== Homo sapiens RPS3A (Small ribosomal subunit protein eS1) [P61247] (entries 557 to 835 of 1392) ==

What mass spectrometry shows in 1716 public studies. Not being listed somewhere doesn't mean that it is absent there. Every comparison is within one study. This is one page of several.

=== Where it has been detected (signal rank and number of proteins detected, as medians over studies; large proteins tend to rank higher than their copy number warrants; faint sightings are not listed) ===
• iPSC-derived astrocytes  no. 280 of 6800 (4 studies, 75 to 350)
• DKFZ-BT66 cells  no. 260 of 5700 (1 study)
• trophectoderm stem cells  no. 190 of 3000 (1 study)
• honeycomb cyst airway  no. 200 of 3500 (1 study)
• lung microvascular endothelial cells  no. 230 of 4600 (1 study)
• coronary artery smooth muscle cells  no. 210 of 3600 (2 studies, 170 to 240)
• differentiated SH-SY5Y cells  no. 130 of 1300 (1 study)
• aortic smooth muscle cells  no. 250 of 5300 (1 study)
• iPSC-derived cardiomyocytes  no. 240 of 4600 (8 studies, middle half 170 to 320)
• monocyte-derived dendritic cells  no. 160 of 2100 (1 study)
• SiHa cells  no. 130 of 1400 (1 study)
• cortical neurons  no. 160 of 2200 (1 study)
• NB1 cells  no. 320 of 8300 (2 studies, 280 to 370)
• pancreas  no. 180 of 2600 (7 studies, 80 to 340)
• teratoma  no. 210 of 3400 (1 study)
• bone marrow stromal stem cells  no. 210 of 3700 (1 study)
• differentiated neurons  no. 200 of 3200 (1 study)
• QH cells  no. 210 of 3500 (1 study)
• myotubes  no. 180 of 2500 (3 studies, 11 to 210)
• low-density neutrophils  no. 200 of 3200 (1 study)
• CaOV3 cells  no. 250 of 5000 (1 study)
• embryo  no. 120 of 1200 (1 study)
• pancreatic stroma  no. 160 of 2000 (1 study)
• olfactory mucosa  no. 210 of 3300 (1 study)
• colorectal tumor  no. 230 of 4000 (5 studies, 160 to 1100)
• LM2 cells  no. 310 of 7400 (1 study)
• monocytes (Homo sapiens with Zika virus)  no. 190 of 2800 (1 study)
• HMC3 cells  no. 330 of 8100 (2 studies, 52 to 610)
• HEK293T cells (Homo sapiens with Human immunodeficiency virus 2)  no. 100 of 820 (1 study)
• cervical squamous cell carcinoma cells  no. 290 of 6300 (1 study)
• skin tumor  no. 220 of 3500 (2 studies, 150 to 290)
• intervertebral disc (Homo sapiens with Mycobacterium tuberculosis)  no. 140 of 1400 (1 study)
• decidua  no. 160 of 1900 (1 study)
• BT-474 cells  no. 290 of 5800 (4 studies, 230 to 610)
• UPMD2 cells  no. 210 of 3200 (1 study)
• vertebra  no. 290 of 5700 (1 study)
• breast tumor  no. 220 of 3200 (9 studies, middle half 170 to 280)
• meibomian gland carcinoma cells  no. 240 of 3800 (1 study)
• lymphoblastoid cells  no. 230 of 3600 (2 studies, 140 to 320)
• iPS cells  no. 230 of 3400 (5 studies, 200 to 290)
• colon organoids  no. 230 of 3300 (3 studies, 110 to 230)
• BT12 cells  no. 190 of 2400 (1 study)
• MNT-1 cells  no. 300 of 5800 (2 studies, 150 to 450)
• liver metastasis  no. 330 of 7000 (1 study)
• CD8+ T cells  no. 190 of 2400 (4 studies, 150 to 210)
• iPSC-derived retinal pigment epithelium  no. 350 of 7600 (1 study)
• dental pulp stem cells  no. 260 of 4400 (1 study)
• monocytes  no. 220 of 2900 (4 studies, 160 to 250)
• craniopharyngioma  no. 250 of 3600 (1 study)
• LX-2 cells  no. 350 of 7300 (2 studies, 200 to 510)
• cardiac microtissue  no. 240 of 3300 (1 study)
• umbilical cord blood  no. 190 of 2200 (1 study)
• ileum  no. 250 of 3500 (1 study)
• liver spheroids  no. 250 of 3700 (2 studies, 240 to 270)
• synovial fibroblasts  no. 200 of 2200 (3 studies, 150 to 460)
• ReN-derived astrocytes  no. 200 of 2300 (1 study)
• terminal ileum  no. 160 of 1500 (1 study)
• PeTa cells  no. 260 of 3700 (1 study)
• LGG275 astrocytoma cells  no. 310 of 5300 (1 study)
• acute myeloid leukemia cells  no. 280 of 4300 (1 study)
• MO3.13 cells  no. 180 of 1800 (4 studies, 45 to 330)
• blastocyst  no. 320 of 5800 (1 study)
• skeletal muscle myotubes  no. 250 of 3400 (2 studies, 200 to 300)
• skin-derived mast cells  no. 270 of 4100 (1 study)
• colorectal adenoma  no. 310 of 5200 (2 studies, 220 to 400)
• menstrual blood-derived mesenchymal stem cells  no. 150 of 1300 (1 study)
• glioblastoma  no. 250 of 3400 (8 studies, middle half 180 to 350)
• HepaRG cells  no. 200 of 2200 (3 studies, 150 to 270)
• spleen  no. 250 of 3200 (1 study)
• pancreatic ductal adenocarcinoma cells  no. 160 of 1400 (1 study)
• anterior lens capsule  no. 320 of 5500 (1 study)
• granulosa cells  no. 280 of 4000 (4 studies, 160 to 770)
• NUGC-4 cells  no. 210 of 2300 (1 study)
• tumor-associated macrophages  no. 300 of 4700 (2 studies, 220 to 380)
• foreskin fibroblasts  no. 240 of 3000 (3 studies, 130 to 350)
• GSC456 glioblastoma stem cells  no. 380 of 7000 (1 study)
• oral squamous cell carcinoma tissue  no. 180 of 1700 (1 study)
• iPSC-derived microglia  no. 310 of 4800 (4 studies, 160 to 430)
• cardiac fibroblasts  no. 260 of 3200 (2 studies, 150 to 360)
• SW1990 cells  no. 380 of 7000 (1 study)
• SNU-475 cells  no. 140 of 1000 (1 study)
• HK-2 cells  no. 310 of 4600 (2 studies, 190 to 440)
• intestinal epithelial cell monolayers  no. 340 of 5500 (1 study)
• bone marrow  no. 280 of 3800 (2 studies, 180 to 390)
• cortical organoids  no. 320 of 4800 (5 studies, 82 to 470)
• HCC38 cells  no. 140 of 960 (1 study)
• frontal lobe  no. 250 of 3000 (1 study)
• liver microtissues  no. 170 of 1300 (1 study)
• Flp-In T-REx 293 cells  no. 420 of 8300 (1 study)
• NT2 cells  no. 360 of 6100 (2 studies, 220 to 500)
• ovary  no. 280 of 3600 (2 studies, 180 to 380)
• mature monocyte-derived dendritic cells  no. 290 of 3800 (1 study)
• pheochromocytoma cells  no. 280 of 3600 (1 study)
• ACH-3P cells  no. 240 of 2600 (1 study)
• hepatocytes  no. 280 of 3500 (7 studies, 220 to 360)
• jejunal enteroids  no. 390 of 6700 (1 study)
• esophageal epithelium  no. 240 of 2500 (1 study)
• HCC1937 cells  no. 310 of 4100 (1 study)
• endometrial stromal cells  no. 170 of 1300 (1 study)
• lung  no. 280 of 3100 (11 studies, middle half 220 to 360)
• esophagus  no. 260 of 2800 (6 studies, 150 to 450)
• glioblastoma stem cells  no. 270 of 2900 (2 studies, 120 to 420)
• COR-L24 cells  no. 460 of 8500 (1 study)
• brown adipocytes  no. 280 of 3100 (1 study)
• amnion  no. 230 of 2100 (1 study)
• intestinal organoid monolayers (Homo sapiens with microbial community)  no. 400 of 6300 (1 study)
• hepatic progenitor cells  no. 300 of 3400 (1 study)
• hepatocyte spheroids  no. 290 of 3200 (3 studies, 280 to 790)
• vertebra bone marrow  no. 380 of 5400 (1 study)
• monocyte-derived mature dendritic cells  no. 320 of 3900 (1 study)
• monocyte-derived macrophages  no. 320 of 3900 (10 studies, middle half 260 to 430)
• lymph node  no. 240 of 2000 (1 study)
• thoracic aorta  no. 440 of 6800 (1 study)
• Purkinje cells  no. 310 of 3400 (1 study)
• epithelium overlying fibroblastic foci  no. 270 of 2500 (1 study)
• organotypic epidermis  no. 440 of 6700 (1 study)
• monocyte-derived mature dendritic cells (Homo sapiens with Human alphaherpesvirus 1)  no. 340 of 3900 (1 study)
• mature monocyte-derived dendritic cells (Homo sapiens with human herpesvirus 1)  no. 330 of 3800 (1 study)
• MDA-MB-415 cells  no. 340 of 4000 (1 study)
• EBC-1 cells  no. 380 of 5000 (2 studies, 130 to 640)
• tonsil  no. 330 of 3600 (2 studies, 280 to 390)
• retinal pigment epithelium  no. 480 of 7100 (1 study)
• maternal-fetal contact region  no. 200 of 1200 (1 study)
• AML blasts  no. 440 of 5800 (2 studies, 130 to 740)
• peripheral blood mononuclear cells  no. 440 of 5900 (5 studies, 200 to 1100)
• PEO1 cells  no. 460 of 6300 (1 study)
• SaOS-2 cells  no. 480 of 7000 (1 study)
• intracellular in epithelial cells (Pseudomonas aeruginosa with Homo sapiens)  no. 380 of 4200 (1 study)
• primary hepatocytes  no. 410 of 4900 (3 studies, 350 to 410)
• HEK293T cells (Homo sapiens with Human immunodeficiency virus 1)  no. 160 of 800 (1 study)
• cultured breast cell line  no. 480 of 6900 (1 study)
• air-liquid interface bronchial epithelial cultures (Homo sapiens with Rhinovirus C)  no. 260 of 1900 (1 study)
• intestinal organoids  no. 200 of 1200 (2 studies, 190 to 210)
• melanoma tumor  no. 310 of 2700 (1 study)
• medulloblastoma  no. 520 of 7700 (2 studies, 280 to 760)
• mature monocyte-derived dendritic cells (Homo sapiens with human herpesvirus 2)  no. 370 of 3800 (1 study)
• small airway  no. 300 of 2600 (1 study)
• skin mast cells  no. 320 of 2900 (1 study)
• stem cell-derived islets  no. 410 of 4700 (1 study)
• endometrium  no. 380 of 4000 (1 study)
• BEAS-2B cells  no. 300 of 2500 (3 studies, 100 to 770)
• adrenal gland  no. 480 of 6300 (3 studies, 390 to 760)
• fibroblastic foci  no. 270 of 2000 (2 studies, 220 to 320)
• BeWo b30 cells  no. 390 of 4000 (1 study)
• monocyte-derived mature dendritic cells (Homo sapiens with Human alphaherpesvirus 2)  no. 380 of 3900 (1 study)
• colon mucosa  no. 370 of 3700 (4 studies, 230 to 550)
• hippocampal graft (Homo sapiens with Mus musculus)  no. 540 of 7600 (1 study)
• gingival epithelial cells  no. 210 of 1100 (1 study)
• RT-112 cells  no. 320 of 2600 (2 studies, 150 to 480)
• skin  no. 280 of 2000 (15 studies, middle half 210 to 450)
• 3D intestinal model (Homo sapiens with Entamoeba histolytica)  no. 220 of 1200 (1 study)
• pleura  no. 470 of 5500 (1 study)
• HCT-15 cells  no. 480 of 5900 (2 studies, 100 to 860)
• liver  no. 430 of 4700 (21 studies, middle half 310 to 600)
• iPSC-derived skeletal muscle cells  no. 220 of 1200 (1 study)
• iPSC-derived cortical neurons  no. 470 of 5500 (2 studies, 250 to 690)
• MSTO-211H spheroids  no. 120 of 360 (1 study)
• choroid plexus organoids  no. 510 of 6300 (1 study)
• 3D intestinal model  no. 210 of 1100 (1 study)
• CD8+ T cell clones  no. 350 of 2800 (1 study)
• cardiac organoids  no. 480 of 5200 (2 studies, 380 to 570)
• Tig120 fibroblasts  no. 390 of 3500 (1 study)
• nasal mucosa  no. 330 of 2400 (2 studies, 190 to 460)
• testis  no. 420 of 3900 (2 studies, 310 to 530)
• alveolar type 2 epithelial cells  no. 340 of 2600 (1 study)
• tubulointerstitium  no. 240 of 1300 (1 study)
• HGEK-16 gingival keratinocytes (Homo sapiens with Aggregatibacter aphrophilus)  no. 390 of 3300 (1 study)
• sonicate fluid  no. 360 of 2700 (1 study)
• Huh7 cells (Homo sapiens with Poliovirus)  no. 290 of 1800 (1 study)
• articular cartilage  no. 430 of 3800 (2 studies, 240 to 610)
• metastatic tumor  no. 320 of 2100 (1 study)
• HGEK-16 gingival keratinocytes  no. 390 of 3100 (1 study)
• adipose tissue mast cells  no. 380 of 3000 (1 study)
• dentate gyrus  no. 490 of 4900 (1 study)
• HGEK-16 gingival keratinocytes (Homo sapiens with Aggregatibacter actinomycetemcomitans)  no. 400 of 3300 (1 study)
• myospheres  no. 350 of 2500 (1 study)
• kidney cortex  no. 400 of 3100 (3 studies, 120 to 640)
• circulating osteoprogenitor cells  no. 380 of 2900 (1 study)
• macrophages  no. 430 of 3600 (2 studies, 310 to 550)
• skin dermal-epidermal junction  no. 220 of 920 (1 study)
• internal thoracic artery endothelial cells  no. 400 of 3000 (1 study)
• colon submucosa/wall  no. 400 of 3000 (1 study)
• right atrium  no. 530 of 5200 (2 studies, 480 to 580)
• skull bone marrow  no. 490 of 4300 (1 study)
• uterine fluid  no. 370 of 2400 (1 study)
• interventricular septum  no. 560 of 5400 (1 study)
• tumor interstitial fluid  no. 360 of 2200 (1 study)
• HGEK-16 gingival keratinocytes (Homo sapiens with Aggregatibacter aphrophilus with Aggregatibacter actinomycetemcomitans)  no. 440 of 3300 (1 study)
• small intestine epithelium  no. 230 of 890 (1 study)
• retina  no. 500 of 4100 (2 studies, 450 to 550)
• prostate  no. 390 of 2500 (5 studies, 210 to 520)
• paraganglioma  no. 460 of 3500 (1 study)
• jejunal enterocytes  no. 620 of 6200 (1 study)
• perirhinal cortex  no. 560 of 4900 (1 study)
• endometrial organoids  no. 260 of 1100 (1 study)
• epidermal keratinocytes  no. 440 of 2900 (3 studies, 350 to 580)
• OCI-Ly1 cells  no. 720 of 7900 (1 study)
• HCA2 fibroblasts  no. 360 of 2000 (1 study)
• SUIT-2.028 cells  no. 340 of 1700 (1 study)
• MCF7-TR cells  no. 290 of 1300 (1 study)
• brainstem  no. 520 of 4000 (1 study)
• bile duct  no. 430 of 2800 (2 studies, 400 to 460)
• skull  no. 530 of 4200 (2 studies, 420 to 640)
• WM989-A6-G3 cells  no. 140 of 280 (1 study)
• Patu-T cells  no. 440 of 2800 (1 study)
• breast  no. 400 of 2300 (6 studies, 130 to 920)
• high-grade glioma  no. 490 of 3500 (2 studies, 390 to 600)
• breast lobules  no. 250 of 900 (1 study)
• cartilage  no. 210 of 620 (1 study)
• germinal vesicle oocytes  no. 660 of 6000 (1 study)
• jejunal mucosa  no. 690 of 6400 (1 study)
• myocardium  no. 460 of 2800 (1 study)
• PANC-1 and stellate cell co-culture  no. 400 of 2200 (1 study)
• urinary bladder  no. 480 of 3100 (2 studies, 88 to 870)
• bronchoalveolar lavage fluid  no. 500 of 3300 (2 studies, 300 to 700)
• low-grade serous ovarian cancer cells  no. 510 of 3400 (1 study)
• 1411H cells  no. 410 of 2100 (1 study)
• entorhinal cortex  no. 620 of 4800 (1 study)
• heart  no. 530 of 3500 (4 studies, 210 to 1700)
• intestine  no. 440 of 2400 (2 studies, 270 to 610)
• glomeruli  no. 360 of 1600 (3 studies, 310 to 780)
• glomerulus  no. 370 of 1600 (6 studies, 290 to 740)
• thyroid  no. 410 of 1900 (3 studies, 130 to 640)
• cultured adipocytes  no. 720 of 6000 (1 study)
• sputum  no. 410 of 1900 (2 studies, 360 to 460)
• amniotic fluid cells  no. 440 of 2200 (2 studies, 120 to 770)
• SW1710 cells  no. 480 of 2500 (1 study)
• mature scar  no. 360 of 1400 (1 study)
• pancreatic tumor epithelium  no. 540 of 3200 (1 study)
• JJN-3 cells  no. 880 of 8400 (1 study)
• gastric tumor tissue immune cells  no. 390 of 1600 (1 study)
• midbrain organoids  no. 640 of 4400 (2 studies, 200 to 1100)
• left atrium  no. 700 of 5300 (1 study)
• CA1 region of hippocampus  no. 710 of 5300 (1 study)
• inner foreskin  no. 240 of 580 (1 study)
• coronary artery  no. 290 of 880 (1 study)
• lung alveoli  no. 400 of 1700 (1 study)
• outer foreskin  no. 240 of 600 (1 study)
• tear fluid  no. 550 of 3000 (5 studies, 370 to 1100)
• lung airway cells  no. 390 of 1500 (1 study)
• anus  no. 510 of 2600 (1 study)
• visceral adipose tissue  no. 480 of 2300 (3 studies, 430 to 1000)
• ileal surface epithelium  no. 330 of 1100 (1 study)
• 2-cell embryo  no. 790 of 6100 (1 study)
• oocytes  no. 450 of 1900 (1 study)
• epidermis of skin equivalent  no. 620 of 3700 (1 study)
• sperm  no. 600 of 3300 (8 studies, middle half 490 to 750)
• muscle-tendon tissue  no. 580 of 3000 (1 study)
• cerebral cortex  no. 720 of 4600 (6 studies, 240 to 1100)
• bone marrow-derived mesenchymal stromal cells  no. 270 of 650 (1 study)
• alveoli  no. 400 of 1400 (1 study)
• cerebellar cortex  no. 310 of 790 (1 study)
• kidney tubulointerstitium  no. 910 of 6800 (1 study)
• dental pulp  no. 330 of 870 (1 study)
• left ventricle  no. 790 of 5000 (5 studies, 620 to 990)
• carotid artery  no. 520 of 2200 (1 study)
• abdominal aorta  no. 280 of 600 (1 study)
• tear fluid and conjunctival cells  no. 380 of 1100 (1 study)
• gingiva  no. 440 of 1400 (1 study)
• reticulocytes  no. 400 of 1200 (1 study)
• duodenum  no. 430 of 1300 (2 studies, 370 to 500)
• iris  no. 630 of 2800 (1 study)
• peritoneum  no. 210 of 320 (1 study)
• neutrophils  no. 640 of 2900 (5 studies, 70 to 930)
• ocular surface  no. 480 of 1600 (1 study)
• VM-Cub-1 cells  no. 590 of 2400 (1 study)
• medial ganglionic eminence  no. 330 of 760 (1 study)
• B-ALL cells  no. 510 of 1800 (1 study)
• HFF cells infected with parasites (Toxoplasma gondii with Homo sapiens)  no. 770 of 4000 (1 study)
• kidney tubules  no. 850 of 5000 (1 study)
• lateral ganglionic eminence  no. 340 of 770 (1 study)
• striatum  no. 350 of 840 (1 study)
• saliva (microbial community with Homo sapiens)  no. 420 of 1100 (1 study)
• mitral valve  no. 680 of 3000 (1 study)
• NCI-H929 cells  no. 1100 of 8500 (1 study)
• meningioma  no. 500 of 1600 (2 studies, 470 to 530)
• breast milk  no. 270 of 460 (1 study)
• uterosacral ligament  no. 370 of 870 (1 study)
• sensorimotor cortex  no. 710 of 3200 (1 study)